Saccharomyces cerevisiae U4/U6 small nuclear ribonucleoprotein PRP3 (PRP3)

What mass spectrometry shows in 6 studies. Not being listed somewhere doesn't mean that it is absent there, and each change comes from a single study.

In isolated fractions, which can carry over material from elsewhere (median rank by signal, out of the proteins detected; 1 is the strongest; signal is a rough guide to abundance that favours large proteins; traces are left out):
- cultured cells, chromatin: rank 1200 of 4600 (1 study)

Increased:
- tryptophan-lacking vs tryptophan-containing medium, both in hydroxyurea [ymr1∆ inp53∆ mutant Saccharomyces cerevisiae cells]: 2.8-fold (n=3)

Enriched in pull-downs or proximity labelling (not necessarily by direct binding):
- Lsm7-TAP pull-down vs total extract [TAP-tag purifications from Saccharomyces cerevisiae cells vs total protein extract of Saccharomyces cerevisiae cells]: quantified only in Lsm7 pull-down (n=3)
- FLAG-tagged Jlp2 pull-down vs HA-tagged Jlp2 control [anti-FLAG pull-downs from Saccharomyces cerevisiae cells]: 7.9-fold (n=4)

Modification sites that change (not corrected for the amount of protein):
- S17 phosphorylation (Q03338): 8 days of starvation vs exponential growth, both untreated [Saccharomyces cerevisiae cells grown in SD medium]: quantified only in day 8 untreated (n=3)
- T30 phosphorylation (Q03338): 8 days of starvation vs exponential growth, both untreated [Saccharomyces cerevisiae cells grown in SD medium]: quantified only in day 8 untreated (n=3)
- T30 phosphorylation (Q03338): nitrogen starvation vs exponential growth, wild type [Saccharomyces cerevisiae wild-type cells grown in synthetic dextrose complete medium]: 5.4-fold lower (n=6)